Calumenin-A (calua), Danio rerio

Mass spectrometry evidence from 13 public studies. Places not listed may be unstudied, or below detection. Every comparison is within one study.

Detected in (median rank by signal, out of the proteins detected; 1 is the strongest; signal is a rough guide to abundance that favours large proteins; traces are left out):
* larval trunk	#200 of 5700 (1 study)
* brain	#160 of 800 (1 study)
* liver	#440 of 3000 (2 studies, 410 to 470)
* endothelial cells	#380 of 2000 (1 study)
* sperm	#640 of 4700 (1 study)
* PAC2 cells	#1100 of 6400 (1 study)
* testis	#500 of 1100 (1 study)
* ventricle	#1300 of 5000 (1 study)
* atrium	#1500 of 5300 (1 study)
* larva	#920 of 1300 (1 study)
* eye	#1400 of 2700 (1 study)
* embryo	#2600 of 3800 (3 studies, 660 to 3100)

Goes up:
* day 14 (stationary phase) vs day 8 (exponential phase) — zebrafish PAC2 embryonic cell line cultured cells — 1.5x (n=4)
* day 28 (late stationary phase) vs day 4 (early exponential phase) — zebrafish PAC2 embryonic cell line cultured cells — 1.6x (n=3)